IFU5, Ifu5p, Candida albicans

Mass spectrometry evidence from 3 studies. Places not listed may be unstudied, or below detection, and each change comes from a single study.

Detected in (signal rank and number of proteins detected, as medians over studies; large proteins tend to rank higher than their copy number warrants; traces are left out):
* cultured cells | #1600 of 3800 (2 studies, 1300 to 2000)
* bone marrow-derived macrophages (Mus musculus with Candida albicans) | #6400 of 9300 (1 study)

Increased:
* Candida albicans SC5314 cells | YNB-NAG vs YNB minimal medium | 2.9× (n=4)

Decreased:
* Candida albicans SC5314 cells | Spider medium vs YNB minimal medium | 1.8× (n=4)